Title: Caenorhabditis elegans Y48A6B.3 (Putative H/ACA ribonucleoprotein complex subunit 2-like protein)

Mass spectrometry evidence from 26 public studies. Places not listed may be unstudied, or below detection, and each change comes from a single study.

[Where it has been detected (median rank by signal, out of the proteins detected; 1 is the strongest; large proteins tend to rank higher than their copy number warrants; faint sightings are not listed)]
- gonad  no. 220 of 2500 (1 study)
- adult worm  no. 280 of 2100 (1 study)
- whole body  no. 560 of 5100 (8 studies, middle half 470 to 630)
- L4 larva  no. 590 of 3800 (2 studies, 500 to 670)
- young adult  no. 610 of 3000 (2 studies, 310 to 910)
- whole organism  no. 750 of 4500 (5 studies, 360 to 1300)
- gravid adult  no. 670 of 3400 (1 study)
- whole animal  no. 1100 of 4700 (4 studies, 840 to 1400)
- larva  no. 1200 of 3300 (1 study)
- intestine  no. 1000 of 2100 (1 study)
- dauer larva  no. 1400 of 3100 (1 study)

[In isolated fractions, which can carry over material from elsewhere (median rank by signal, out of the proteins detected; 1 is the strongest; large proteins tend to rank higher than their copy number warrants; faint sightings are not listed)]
- whole animal, polysomes  no. 390 of 2900 (1 study)
- whole animal, insoluble fraction  no. 580 of 3900 (1 study)
- L4 larva, mitochondria  no. 860 of 5900 (1 study)

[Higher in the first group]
- single whole adult Caenorhabditis elegans worms | adult day 10 vs adult day 5 | 1.6x (n=10)
- whole adult Caenorhabditis elegans worms fed E. coli HT115 | ncl-1 RNAi vs control RNAi at adult day 6 | 2.1x (n=5)
- whole adult Caenorhabditis elegans worms fed E. coli HT115 | ncl-1 RNAi vs control RNAi at adult day 12 | 2.8x (n=5)

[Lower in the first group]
- single whole adult Caenorhabditis elegans worms | adult day 10 vs adult day 1 | 2x (n=10)
- single whole adult Caenorhabditis elegans worms | adult day 5 vs adult day 1 | 3.3x (n=11)
- insoluble protein aggregates from Caenorhabditis elegans | day 6 vs day 0, wild type | 2.6x (n=3)
- whole adult C. elegans worms | day 5 vs day 1 of adulthood, wild type | 2.2x (n=4)
- whole adult C. elegans worms | day 15 vs day 1 of adulthood, wild type | 1.6x (n=4)
- whole adult Caenorhabditis elegans worms fed E. coli HT115 | adult day 12 vs adult day 2, both control RNAi | 1.8x (n=5)

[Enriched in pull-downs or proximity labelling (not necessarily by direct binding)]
- streptavidin bead pull-downs from gravid adult Caenorhabditis elegans lysate | unmodified C RNA bait vs beads only | 110x (n=3)
- GFP-Trap pull-downs from mitochondrial fractions of Caenorhabditis elegans day 1 adults | mitoUFD pull-down vs mitoGFP control pull-down | quantified only in mitoUFD bait (n=4)

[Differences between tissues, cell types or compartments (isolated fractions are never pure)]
- Caenorhabditis elegans | gonad vs intestine, single-worm tissue | 9.9x higher (n=6)
- Caenorhabditis elegans | gonad vs intestine, tissue pooled from five worms | 4.1x higher (n=4)
- Caenorhabditis elegans | gonad vs intestine | 8.6x higher (n=3)